**Metabolites identified in Nicotiana benthamiana leaves agroinfiltrated with an empty vector**

Nicotiana benthamiana, a tobacco relative, is widely used to test plant genes by agroinfiltration: Agrobacterium carrying a gene construct is pressed into the leaf, and the leaf briefly expresses it. These leaves received a vector with no inserted gene. They serve as the baseline for experiments expressing kava (Piper methysticum) enzymes that make kavalactones, the styrylpyrone compounds characteristic of kava.

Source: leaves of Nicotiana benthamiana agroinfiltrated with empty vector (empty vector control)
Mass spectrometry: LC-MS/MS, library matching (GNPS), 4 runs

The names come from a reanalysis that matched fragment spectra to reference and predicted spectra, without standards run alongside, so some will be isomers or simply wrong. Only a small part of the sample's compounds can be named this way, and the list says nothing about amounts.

Anatabine: identified in 4 of 4 runs
Aspartic acid: identified in 4 of 4 runs
Chlorogenic acid: identified in 4 of 4 runs
Choline: identified in 4 of 4 runs
Citric acid: identified in 4 of 4 runs
Feruloylputrescine: identified in 4 of 4 runs
Feruloyltyramine: identified in 4 of 4 runs
Glutamic acid: identified in 4 of 4 runs
Glutamine: identified in 4 of 4 runs
Methionine: identified in 4 of 4 runs
N-Formylkynurenine: identified in 4 of 4 runs
Pantothenic acid: identified in 4 of 4 runs
Quinic acid: identified in 4 of 4 runs
Spermidine: identified in 4 of 4 runs
Tyrosine: identified in 4 of 4 runs
S-Methylmethionine: identified in 3 of 4 runs

The list mixes primary metabolites such as amino acids, citric acid and pantothenic acid with typical Nicotiana specialized metabolites. These include the tobacco alkaloid anatabine, the hydroxycinnamic amides feruloylputrescine and feruloyltyramine, and chlorogenic acid.